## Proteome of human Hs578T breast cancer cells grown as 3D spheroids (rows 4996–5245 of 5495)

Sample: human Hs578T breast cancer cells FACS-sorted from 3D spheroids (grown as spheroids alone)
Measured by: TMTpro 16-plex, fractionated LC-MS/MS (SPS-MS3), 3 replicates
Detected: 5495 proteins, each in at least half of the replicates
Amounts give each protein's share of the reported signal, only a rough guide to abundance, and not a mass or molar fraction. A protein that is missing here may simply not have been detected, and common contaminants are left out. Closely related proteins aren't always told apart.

| rank | symbol | accession | description | abundance (ppm) | seen in |
| --- | --- | --- | --- | --- | --- |
| 4996 | PNKD | Q8N490 | Probable thioesterase PNKD | 8 | 2/3 |
| 4997 | ZNHIT2 | Q9UHR6 | Zinc finger HIT domain-containing protein 2 | 8 | 3/3 |
| 4998 | GSPT2 | Q8IYD1 | Eukaryotic peptide chain release factor GTP-binding subunit ERF3B | 8 | 2/3 |
| 4999 | ASB8 | Q9H765 | Ankyrin repeat and SOCS box protein 8 | 8 | 2/3 |
| 5000 | ZFX | P17010 | Zinc finger X-chromosomal protein | 7.9 | 3/3 |
| 5001 | WDFY1 | Q8IWB7 | WD repeat and FYVE domain-containing protein 1 | 7.9 | 2/3 |
| 5002 | RBM4B | Q9BQ04 | RNA-binding protein 4B | 7.9 | 3/3 |
| 5003 | SLC12A4 | Q9UP95 | Solute carrier family 12 member 4 | 7.9 | 2/3 |
| 5004 | BTD | P43251 | Biotinidase | 7.9 | 3/3 |
| 5005 | PLAT | P00750 | Tissue-type plasminogen activator | 7.9 | 3/3 |
| 5006 | RANGRF | Q9HD47 | Ran guanine nucleotide release factor | 7.9 | 2/3 |
| 5007 | PTBP2 | Q9UKA9 | Polypyrimidine tract-binding protein 2 | 7.9 | 2/3 |
| 5008 | R3HDM2 | Q9Y2K5 | R3H domain-containing protein 2 | 7.9 | 3/3 |
| 5009 | RDH11 | Q8TC12 | Retinol dehydrogenase 11 | 7.9 | 2/3 |
| 5010 | NGRN | Q9NPE2 | Neugrin | 7.9 | 3/3 |
| 5011 | PRDM15 | P57071 | PR domain zinc finger protein 15 | 7.9 | 2/3 |
| 5012 | KRIT1 | O00522 | Krev interaction trapped protein 1 | 7.9 | 2/3 |
| 5013 | C1D | Q13901 | Nuclear nucleic acid-binding protein C1D | 7.9 | 2/3 |
| 5014 | PGPEP1 | Q9NXJ5 | Pyroglutamyl-peptidase 1 | 7.8 | 3/3 |
| 5015 | PCID2 | Q5JVF3 | PCI domain-containing protein 2 | 7.8 | 2/3 |
| 5016 | TENT2 | Q6PIY7 | Poly(A) RNA polymerase GLD2 | 7.8 | 2/3 |
| 5017 | CATSPERE | B1AQM6 | Catsper channel auxiliary subunit epsilon | 7.8 | 2/3 |
| 5018 | TAF5 | Q15542 | Transcription initiation factor TFIID subunit 5 | 7.8 | 3/3 |
| 5019 | ASPM | Q8IZT6 | Abnormal spindle-like microcephaly-associated protein | 7.8 | 2/3 |
| 5020 | SRPRB | Q9Y5M8 | Signal recognition particle receptor subunit beta | 7.8 | 2/3 |
| 5021 | NAAA | Q02083 | N-acylethanolamine-hydrolyzing acid amidase | 7.8 | 3/3 |
| 5022 | POC5 | Q8NA72 | Centrosomal protein POC5 | 7.8 | 2/3 |
| 5023 | TFPI | P10646 | Tissue factor pathway inhibitor | 7.8 | 3/3 |
| 5024 | PCYOX1L | Q8NBM8 | Prenylcysteine oxidase 1-like | 7.8 | 3/3 |
| 5025 | NEDD1 | Q8NHV4 | Protein NEDD1 | 7.8 | 3/3 |
| 5026 | RERE | Q9P2R6 | Arginine-glutamic acid dipeptide repeats protein | 7.8 | 2/3 |
| 5027 | UGGT2 | Q9NYU1 | UDP-glucose:glycoprotein glucosyltransferase 2 | 7.8 | 2/3 |
| 5028 | KSR1 | Q8IVT5 | Kinase suppressor of Ras 1 | 7.7 | 3/3 |
| 5029 | ABTB1 | Q969K4 | Ankyrin repeat and BTB/POZ domain-containing protein 1 | 7.7 | 2/3 |
| 5030 | HSD17B12 | Q53GQ0 | Very-long-chain 3-oxoacyl-CoA reductase | 7.7 | 2/3 |
| 5031 | TBC1D16 | Q8TBP0 | TBC1 domain family member 16 | 7.7 | 2/3 |
| 5032 | STX10 | O60499 | Syntaxin-10 | 7.7 | 3/3 |
| 5033 | MAP2 | P11137 | Microtubule-associated protein 2 | 7.7 | 2/3 |
| 5034 | SMIM20 | Q8N5G0 | Small integral membrane protein 20 | 7.7 | 2/3 |
| 5035 | NSUN6 | Q8TEA1 | tRNA (cytosine(72)-C(5))-methyltransferase NSUN6 | 7.6 | 3/3 |
| 5036 | APOBEC3B | Q9UH17 | DNA dC->dU-editing enzyme APOBEC-3B | 7.6 | 2/3 |
| 5037 | TMCC1 | O94876 | Transmembrane and coiled-coil domains protein 1 | 7.6 | 2/3 |
| 5038 | UBXN4 | Q92575 | UBX domain-containing protein 4 | 7.6 | 3/3 |
| 5039 | ALG5 | Q9Y673 | Dolichyl-phosphate beta-glucosyltransferase | 7.6 | 2/3 |
| 5040 | ANAPC16 | Q96DE5 | Anaphase-promoting complex subunit 16 | 7.6 | 2/3 |
| 5041 | XPC | Q01831 | DNA repair protein complementing XP-C cells | 7.6 | 3/3 |
| 5042 | PIGS | Q96S52 | GPI-anchor transamidase component PIGS | 7.6 | 2/3 |
| 5043 | PRMT9 | Q6P2P2 | Protein arginine N-methyltransferase 9 | 7.6 | 2/3 |
| 5044 | TRAK1 | Q9UPV9 | Trafficking kinesin-binding protein 1 | 7.5 | 2/3 |
| 5045 | MLLT6 | P55198 | Protein AF-17 | 7.5 | 2/3 |
| 5046 | NDUFAF1 | Q9Y375 | Complex I intermediate-associated protein 30, mitochondrial | 7.5 | 3/3 |
| 5047 | IFTAP | Q86VG3 | Intraflagellar transport-associated protein | 7.5 | 2/3 |
| 5048 | BRCA1 | P38398 | Breast cancer type 1 susceptibility protein | 7.4 | 2/3 |
| 5049 | IFITM3 | Q01628 | Interferon-induced transmembrane protein 3 | 7.4 | 2/3 |
| 5050 | ABHD16A | O95870 | Phosphatidylserine lipase ABHD16A | 7.4 | 2/3 |
| 5051 | RPS6KC1 | Q96S38 | Ribosomal protein S6 kinase delta-1 | 7.4 | 2/3 |
| 5052 | COL16A1 | Q07092 | Collagen alpha-1(XVI) chain | 7.4 | 2/3 |
| 5053 | CGNL1 | Q0VF96 | Cingulin-like protein 1 | 7.4 | 2/3 |
| 5054 | MAD2L1BP | Q15013 | MAD2L1-binding protein | 7.4 | 2/3 |
| 5055 | PUS3 | Q9BZE2 | tRNA pseudouridine(38/39) synthase | 7.4 | 2/3 |
| 5056 | HIVEP3 | Q5T1R4 | Transcription factor HIVEP3 | 7.4 | 2/3 |
| 5057 | SLC9A1 | P19634 | Sodium/hydrogen exchanger 1 | 7.4 | 2/3 |
| 5058 | IFT25 | Q9Y547 | Intraflagellar transport protein 25 homolog | 7.4 | 3/3 |
| 5059 | APC | P25054 | Adenomatous polyposis coli protein | 7.4 | 2/3 |
| 5060 | NUP210 | Q8TEM1 | Nuclear pore membrane glycoprotein 210 | 7.4 | 2/3 |
| 5061 | C15orf39 | Q6ZRI6 | Uncharacterized protein C15orf39 | 7.4 | 2/3 |
| 5062 | ANTXR1 | Q9H6X2 | Anthrax toxin receptor 1 | 7.3 | 2/3 |
| 5063 | NPAT | Q14207 | Protein NPAT | 7.3 | 2/3 |
| 5064 | TMEM64 | Q6YI46 | Transmembrane protein 64 | 7.3 | 2/3 |
| 5065 | NHEJ1 | Q9H9Q4 | Non-homologous end-joining factor 1 | 7.3 | 2/3 |
| 5066 | RPS19BP1 | Q86WX3 | Active regulator of SIRT1 | 7.3 | 2/3 |
| 5067 | MED23 | Q9ULK4 | Mediator of RNA polymerase II transcription subunit 23 | 7.3 | 2/3 |
| 5068 | PPP1R3G | B7ZBB8 | Protein phosphatase 1 regulatory subunit 3G | 7.3 | 2/3 |
| 5069 | IFT70B | Q8N4P2 | Intraflagellar transport protein 70B | 7.3 | 2/3 |
| 5070 | PMF1 | Q6P1K2 | Polyamine-modulated factor 1 | 7.3 | 2/3 |
| 5071 | LRRC20 | Q8TCA0 | Leucine-rich repeat-containing protein 20 | 7.2 | 3/3 |
| 5072 | F11R | Q9Y624 | Junctional adhesion molecule A | 7.2 | 3/3 |
| 5073 | PTCD2 | Q8WV60 | Pentatricopeptide repeat-containing protein 2, mitochondrial | 7.2 | 3/3 |
| 5074 | GPN3 | Q9UHW5 | GPN-loop GTPase 3 | 7.2 | 2/3 |
| 5075 | EEIG2 | Q5T8I3 | EEIG family member 2 | 7.2 | 2/3 |
| 5076 | AAMDC | Q9H7C9 | Mth938 domain-containing protein | 7.2 | 2/3 |
| 5077 | KLHL36 | Q8N4N3 | Kelch-like protein 36 | 7.2 | 2/3 |
| 5078 | MYO10 | Q9HD67 | Unconventional myosin-X | 7.2 | 2/3 |
| 5079 | ITPKB | P27987 | Inositol-trisphosphate 3-kinase B | 7.2 | 2/3 |
| 5080 | NTAN1 | Q96AB6 | Protein N-terminal asparagine amidohydrolase | 7.2 | 3/3 |
| 5081 | TNS2 | Q63HR2 | Tensin-2 | 7.1 | 2/3 |
| 5082 | CCNC | P24863 | Cyclin-C | 7.1 | 2/3 |
| 5083 | CENPL | Q8N0S6 | Centromere protein L | 7.1 | 3/3 |
| 5084 | HMGXB4 | Q9UGU5 | HMG domain-containing protein 4 | 7.1 | 2/3 |
| 5085 | NEPRO | Q6NW34 | Nucleolus and neural progenitor protein | 7.1 | 2/3 |
| 5086 | MBNL1 | Q9NR56 | Muscleblind-like protein 1 | 7.1 | 3/3 |
| 5087 | FHOD3 | Q2V2M9 | FH1/FH2 domain-containing protein 3 | 7.1 | 2/3 |
| 5088 | SLC27A4 | Q6P1M0 | Long-chain fatty acid transport protein 4 | 7.1 | 3/3 |
| 5089 | EXTL2 | Q9UBQ6 | Exostosin-like 2 | 7.1 | 2/3 |
| 5090 | NRP2 | O60462 | Neuropilin-2 | 7.1 | 2/3 |
| 5091 | MIGA2 | Q7L4E1 | Mitoguardin 2 | 7.1 | 2/3 |
| 5092 | MED20 | Q9H944 | Mediator of RNA polymerase II transcription subunit 20 | 7.1 | 3/3 |
| 5093 | OTUD5 | Q96G74 | OTU domain-containing protein 5 | 7.1 | 2/3 |
| 5094 | GAREM1 | Q9H706 | GRB2-associated and regulator of MAPK protein 1 | 7.1 | 2/3 |
| 5095 | MKNK1 | Q9BUB5 | MAP kinase-interacting serine/threonine-protein kinase 1 | 7.1 | 2/3 |
| 5096 | DGKZ | Q13574 | Diacylglycerol kinase zeta | 7 | 2/3 |
| 5097 | BARD1 | Q99728 | BRCA1-associated RING domain protein 1 | 7 | 2/3 |
| 5098 | KNOP1 | Q1ED39 | Lysine-rich nucleolar protein 1 | 7 | 2/3 |
| 5099 | SLC35E1 | Q96K37 | Solute carrier family 35 member E1 | 7 | 3/3 |
| 5100 | SIX5 | Q8N196 | Homeobox protein SIX5 | 7 | 3/3 |
| 5101 | RGS19 | P49795 | Regulator of G-protein signaling 19 | 7 | 2/3 |
| 5102 | ST14 | Q9Y5Y6 | Suppressor of tumorigenicity 14 protein | 7 | 3/3 |
| 5103 | XPO6 | Q96QU8 | Exportin-6 | 7 | 2/3 |
| 5104 | TLR2 | O60603 | Toll-like receptor 2 | 7 | 2/3 |
| 5105 | BRIP1 | Q9BX63 | Fanconi anemia group J protein | 6.9 | 2/3 |
| 5106 | PIBF1 | Q8WXW3 | Progesterone-induced-blocking factor 1 | 6.9 | 3/3 |
| 5107 | GTF2H3 | Q13889 | General transcription factor IIH subunit 3 | 6.9 | 3/3 |
| 5108 | WASF1 | Q92558 | Actin-binding protein WASF1 | 6.9 | 2/3 |
| 5109 | ZNF79 | Q15937 | Zinc finger protein 79 | 6.9 | 2/3 |
| 5110 | NDUFB8 | O95169 | NADH dehydrogenase [ubiquinone] 1 beta subcomplex subunit 8, mitochondrial | 6.9 | 2/3 |
| 5111 | MED10 | Q9BTT4 | Mediator of RNA polymerase II transcription subunit 10 | 6.9 | 2/3 |
| 5112 | METTL21A | Q8WXB1 | Protein N-lysine methyltransferase METTL21A | 6.9 | 2/3 |
| 5113 | PDCD2L | Q9BRP1 | Programmed cell death protein 2-like | 6.9 | 2/3 |
| 5114 | PPP1R16A | Q96I34 | Protein phosphatase 1 regulatory subunit 16A | 6.9 | 2/3 |
| 5115 | TFB1M | Q8WVM0 | Dimethyladenosine transferase 1, mitochondrial | 6.9 | 2/3 |
| 5116 | MYSM1 | Q5VVJ2 | Deubiquitinase MYSM1 | 6.9 | 2/3 |
| 5117 | TBC1D1 | Q86TI0 | TBC1 domain family member 1 | 6.9 | 2/3 |
| 5118 | NTAQ1 | Q96HA8 | Protein N-terminal glutamine amidohydrolase | 6.8 | 3/3 |
| 5119 | CNST | Q6PJW8 | Consortin | 6.8 | 2/3 |
| 5120 | NECTIN1 | Q15223 | Nectin-1 | 6.8 | 2/3 |
| 5121 | SASS6 | Q6UVJ0 | Spindle assembly abnormal protein 6 homolog | 6.8 | 2/3 |
| 5122 | VPS28 | Q9UK41 | Vacuolar protein sorting-associated protein 28 homolog | 6.8 | 3/3 |
| 5123 | SLC25A12 | O75746 | Electrogenic aspartate/glutamate antiporter SLC25A12, mitochondrial | 6.8 | 2/3 |
| 5124 | FAM13A | O94988 | Protein FAM13A | 6.8 | 2/3 |
| 5125 | NOTCH1 | P46531 | Neurogenic locus notch homolog protein 1 | 6.8 | 3/3 |
| 5126 | AP5B1 | Q2VPB7 | AP-5 complex subunit beta-1 | 6.8 | 3/3 |
| 5127 | ATP5ME | P56385 | ATP synthase F(0) complex subunit e, mitochondrial | 6.8 | 3/3 |
| 5128 | ITPR1 | Q14643 | Inositol 1,4,5-trisphosphate-gated calcium channel ITPR1 | 6.7 | 2/3 |
| 5129 | NR1H2 | P55055 | Oxysterols receptor LXR-beta | 6.7 | 2/3 |
| 5130 | TBL2 | Q9Y4P3 | Transducin beta-like protein 2 | 6.7 | 2/3 |
| 5131 | NUDT22 | Q9BRQ3 | Uridine diphosphate glucose pyrophosphatase NUDT22 | 6.7 | 2/3 |
| 5132 | MTUS1 | Q9ULD2 | Microtubule-associated tumor suppressor 1 | 6.7 | 2/3 |
| 5133 | CTNND2 | Q9UQB3 | Catenin delta-2 | 6.6 | 3/3 |
| 5134 | WWOX | Q9NZC7 | WW domain-containing oxidoreductase | 6.6 | 2/3 |
| 5135 | ST3GAL4 | Q11206 | CMP-N-acetylneuraminate-beta-galactosamide-alpha-2,3-sialyltransferase 4 | 6.6 | 2/3 |
| 5136 | POLR3K | Q9Y2Y1 | DNA-directed RNA polymerase III subunit RPC10 | 6.6 | 2/3 |
| 5137 | SCML2 | Q9UQR0 | Sex comb on midleg-like protein 2 | 6.6 | 2/3 |
| 5138 | FAM193A | P78312 | Protein FAM193A | 6.6 | 2/3 |
| 5139 | DIP2C | Q9Y2E4 | Disco-interacting protein 2 homolog C | 6.6 | 3/3 |
| 5140 | DMWD | Q09019 | Dystrophia myotonica WD repeat-containing protein | 6.6 | 2/3 |
| 5141 | CAPN5 | O15484 | Calpain-5 | 6.6 | 2/3 |
| 5142 | FHIP2B | Q86V87 | FHF complex subunit HOOK-interacting protein 2B | 6.5 | 2/3 |
| 5143 | ATP5PB | P24539 | ATP synthase peripheral stalk subunit b, mitochondrial | 6.5 | 2/3 |
| 5144 | KDM5A | P29375 | Lysine-specific demethylase 5A | 6.5 | 2/3 |
| 5145 | COQ3 | Q9NZJ6 | Ubiquinone biosynthesis O-methyltransferase, mitochondrial | 6.5 | 3/3 |
| 5146 | NRBF2 | Q96F24 | Nuclear receptor-binding factor 2 | 6.5 | 2/3 |
| 5147 | MCRS1 | Q96EZ8 | Microspherule protein 1 | 6.5 | 2/3 |
| 5148 | ERBB3 | P21860 | Receptor tyrosine-protein kinase erbB-3 | 6.4 | 2/3 |
| 5149 | TEPSIN | Q96N21 | AP-4 complex accessory subunit Tepsin | 6.4 | 2/3 |
| 5150 | ABL2 | P42684 | Tyrosine-protein kinase ABL2 | 6.4 | 3/3 |
| 5151 | SMURF2 | Q9HAU4 | E3 ubiquitin-protein ligase SMURF2 | 6.4 | 2/3 |
| 5152 | PCSK9 | Q8NBP7 | Proprotein convertase subtilisin/kexin type 9 | 6.4 | 2/3 |
| 5153 | PPP3R1 | P63098 | Calcineurin subunit B type 1 | 6.4 | 2/3 |
| 5154 | RDH14 | Q9HBH5 | Retinol dehydrogenase 14 | 6.4 | 3/3 |
| 5155 | FAM221A | A4D161 | Protein FAM221A | 6.4 | 2/3 |
| 5156 | HMCES | Q96FZ2 | Abasic site processing protein HMCES | 6.4 | 3/3 |
| 5157 | PKNOX1 | P55347 | Homeobox protein PKNOX1 | 6.4 | 2/3 |
| 5158 | URB1 | O60287 | Nucleolar pre-ribosomal-associated protein 1 | 6.4 | 2/3 |
| 5159 | PANK3 | Q9H999 | Pantothenate kinase 3 | 6.4 | 3/3 |
| 5160 | B3GALNT1 | O75752 | UDP-GalNAc:beta-1,3-N-acetylgalactosaminyltransferase 1 | 6.3 | 2/3 |
| 5161 | INO80 | Q9ULG1 | Chromatin-remodeling ATPase INO80 | 6.3 | 3/3 |
| 5162 | ACYP2 | P14621 | Acylphosphatase-2 | 6.3 | 2/3 |
| 5163 | OAS1 | P00973 | 2'-5'-oligoadenylate synthase 1 | 6.3 | 2/3 |
| 5164 | RAB11FIP2 | Q7L804 | Rab11 family-interacting protein 2 | 6.3 | 2/3 |
| 5165 | C12orf57 | Q99622 | Protein C10 | 6.3 | 2/3 |
| 5166 | CFAP36 | Q96G28 | Cilia- and flagella-associated protein 36 | 6.3 | 2/3 |
| 5167 | RBFA | Q8N0V3 | Putative ribosome-binding factor A, mitochondrial | 6.3 | 2/3 |
| 5168 | ADAP1 | O75689 | Arf-GAP with dual PH domain-containing protein 1 | 6.3 | 2/3 |
| 5169 | CISD1 | Q9NZ45 | CDGSH iron-sulfur domain-containing protein 1 | 6.3 | 2/3 |
| 5170 | NDUFA13 | Q9P0J0 | NADH dehydrogenase [ubiquinone] 1 alpha subcomplex subunit 13 | 6.2 | 2/3 |
| 5171 | PYGM | P11217 | Glycogen phosphorylase, muscle form | 6.2 | 3/3 |
| 5172 | GPD1 | P21695 | Glycerol-3-phosphate dehydrogenase [NAD(+)], cytoplasmic | 6.2 | 2/3 |
| 5173 | ESR1 | P03372 | Estrogen receptor | 6.2 | 2/3 |
| 5174 | MDM2 | Q00987 | E3 ubiquitin-protein ligase Mdm2 | 6.2 | 2/3 |
| 5175 | ORC1 | Q13415 | Origin recognition complex subunit 1 | 6.2 | 2/3 |
| 5176 | BLZF1 | Q9H2G9 | Golgin-45 | 6.2 | 2/3 |
| 5177 | NBR1 | Q14596 | Next to BRCA1 gene 1 protein | 6.2 | 2/3 |
| 5178 | ALG2 | Q9H553 | Alpha-1,3/1,6-mannosyltransferase ALG2 | 6.2 | 2/3 |
| 5179 | CLCN3 | P51790 | H(+)/Cl(-) exchange transporter 3 | 6.2 | 2/3 |
| 5180 | DHX34 | Q14147 | Probable ATP-dependent RNA helicase DHX34 | 6.2 | 3/3 |
| 5181 | RABGAP1L | Q5R372 | Rab GTPase-activating protein 1-like | 6.2 | 3/3 |
| 5182 | HEG1 | Q9ULI3 | Protein HEG homolog 1 | 6.2 | 2/3 |
| 5183 | ACBD5 | Q5T8D3 | Acyl-CoA-binding domain-containing protein 5 | 6.2 | 3/3 |
| 5184 | EPC2 | Q52LR7 | Enhancer of polycomb homolog 2 | 6.1 | 2/3 |
| 5185 | FRMD8 | Q9BZ67 | FERM domain-containing protein 8 | 6.1 | 3/3 |
| 5186 | CELSR2 | Q9HCU4 | Cadherin EGF LAG seven-pass G-type receptor 2 | 6.1 | 2/3 |
| 5187 | PCDH15 | Q96QU1 | Protocadherin-15 | 6.1 | 2/3 |
| 5188 | EIF2AK1 | Q9BQI3 | Eukaryotic translation initiation factor 2-alpha kinase 1 | 6.1 | 2/3 |
| 5189 | PPP2R2B | Q00005 | Serine/threonine-protein phosphatase 2A 55 kDa regulatory subunit B beta isoform | 6 | 2/3 |
| 5190 | PODXL | O00592 | Podocalyxin | 6 | 3/3 |
| 5191 | ARSA | P15289 | Arylsulfatase A | 6 | 2/3 |
| 5192 | HEMGN | Q9BXL5 | Hemogen | 6 | 2/3 |
| 5193 | SAC3D1 | A6NKF1 | SAC3 domain-containing protein 1 | 6 | 2/3 |
| 5194 | C1orf122 | Q6ZSJ8 | Uncharacterized protein C1orf122 | 6 | 2/3 |
| 5195 | KALRN | O60229 | Kalirin | 6 | 2/3 |
| 5196 | YBEY | P58557 | Endoribonuclease YbeY | 6 | 2/3 |
| 5197 | PRR12 | Q9ULL5 | Proline-rich protein 12 | 6 | 2/3 |
| 5198 | ZNF24 | P17028 | Zinc finger protein 24 | 6 | 3/3 |
| 5199 | MAP2K6 | P52564 | Dual specificity mitogen-activated protein kinase kinase 6 | 6 | 2/3 |
| 5200 | CCNB2 | O95067 | G2/mitotic-specific cyclin-B2 | 6 | 2/3 |
| 5201 | FAAP100 | Q0VG06 | Fanconi anemia core complex-associated protein 100 | 6 | 2/3 |
| 5202 | ADAT1 | Q9BUB4 | tRNA-specific adenosine deaminase 1 | 5.9 | 2/3 |
| 5203 | RBKS | Q9H477 | Ribokinase | 5.9 | 2/3 |
| 5204 | CCDC47 | Q96A33 | PAT complex subunit CCDC47 | 5.9 | 3/3 |
| 5205 | INTS5 | Q6P9B9 | Integrator complex subunit 5 | 5.9 | 3/3 |
| 5206 | ZBTB1 | Q9Y2K1 | Zinc finger and BTB domain-containing protein 1 | 5.9 | 2/3 |
| 5207 | CD74 | P04233 | HLA class II histocompatibility antigen gamma chain | 5.9 | 2/3 |
| 5208 | PHF8 | Q9UPP1 | Histone lysine demethylase PHF8 | 5.9 | 2/3 |
| 5209 | TIGD3 | Q6B0B8 | Tigger transposable element-derived protein 3 | 5.9 | 2/3 |
| 5210 | RER1 | O15258 | Protein RER1 | 5.9 | 2/3 |
| 5211 | VLDLR | P98155 | Very low-density lipoprotein receptor | 5.9 | 2/3 |
| 5212 | MALSU1 | Q96EH3 | Mitochondrial assembly of ribosomal large subunit protein 1 | 5.9 | 2/3 |
| 5213 | GRN | P28799 | Progranulin | 5.9 | 3/3 |
| 5214 | ERMP1 | Q7Z2K6 | Endoplasmic reticulum metallopeptidase 1 | 5.8 | 2/3 |
| 5215 | MAST4 | O15021 | Microtubule-associated serine/threonine-protein kinase 4 | 5.8 | 2/3 |
| 5216 | PNMA1 | Q8ND90 | Paraneoplastic antigen Ma1 | 5.8 | 2/3 |
| 5217 | CYP51A1 | Q16850 | Lanosterol 14-alpha demethylase | 5.8 | 2/3 |
| 5218 | TIFA | Q96CG3 | TRAF-interacting protein with FHA domain-containing protein A | 5.8 | 2/3 |
| 5219 | FBXW8 | Q8N3Y1 | F-box/WD repeat-containing protein 8 | 5.8 | 2/3 |
| 5220 | ZNF627 | Q7L945 | Zinc finger protein 627 | 5.8 | 2/3 |
| 5221 | NDUFS5 | O43920 | NADH dehydrogenase [ubiquinone] iron-sulfur protein 5 | 5.8 | 3/3 |
| 5222 | DPH6 | Q7L8W6 | Diphthine--ammonia ligase | 5.7 | 2/3 |
| 5223 | OXNAD1 | Q96HP4 | Oxidoreductase NAD-binding domain-containing protein 1 | 5.7 | 3/3 |
| 5224 | PAXIP1 | Q6ZW49 | PAX-interacting protein 1 | 5.7 | 2/3 |
| 5225 | ADAT3 | Q96EY9 | Probable inactive tRNA-specific adenosine deaminase-like protein 3 | 5.7 | 2/3 |
| 5226 | TTC21B | Q7Z4L5 | Tetratricopeptide repeat protein 21B | 5.7 | 2/3 |
| 5227 | NDUFB5 | O43674 | NADH dehydrogenase [ubiquinone] 1 beta subcomplex subunit 5, mitochondrial | 5.7 | 2/3 |
| 5228 | PSMC3IP | Q9P2W1 | Homologous-pairing protein 2 homolog | 5.7 | 2/3 |
| 5229 | POM121 | Q96HA1 | Nuclear envelope pore membrane protein POM 121 | 5.7 | 2/3 |
| 5230 | FBH1 | Q8NFZ0 | F-box DNA helicase 1 | 5.7 | 2/3 |
| 5231 | ZCCHC10 | Q8TBK6 | Zinc finger CCHC domain-containing protein 10 | 5.7 | 2/3 |
| 5232 | SDK1 | Q7Z5N4 | Protein sidekick-1 | 5.7 | 2/3 |
| 5233 | STON1 | Q9Y6Q2 | Stonin-1 | 5.7 | 2/3 |
| 5234 | ZKSCAN1 | P17029 | Zinc finger protein with KRAB and SCAN domains 1 | 5.7 | 2/3 |
| 5235 | ZBED1 | O96006 | E3 SUMO-protein ligase ZBED1 | 5.7 | 3/3 |
| 5236 | SLC20A2 | Q08357 | Sodium-dependent phosphate transporter 2 | 5.6 | 2/3 |
| 5237 | ZFYVE19 | Q96K21 | Abscission/NoCut checkpoint regulator | 5.6 | 3/3 |
| 5238 | ANO10 | Q9NW15 | Anoctamin-10 | 5.6 | 2/3 |
| 5239 | COX6B1 | P14854 | Cytochrome c oxidase subunit 6B1 | 5.6 | 2/3 |
| 5240 | RAB11FIP4 | Q86YS3 | Rab11 family-interacting protein 4 | 5.6 | 2/3 |
| 5241 | FEZ2 | Q9UHY8 | Fasciculation and elongation protein zeta-2 | 5.6 | 2/3 |
| 5242 | HEMK2 | Q9Y5N5 | Methyltransferase HEMK2 | 5.6 | 3/3 |
| 5243 | TOP3A | Q13472 | DNA topoisomerase 3-alpha | 5.6 | 2/3 |
| 5244 | NCOA4 | Q13772 | Nuclear receptor coactivator 4 | 5.5 | 2/3 |
| 5245 | PRKCZ | Q05513 | Protein kinase C zeta type | 5.5 | 2/3 |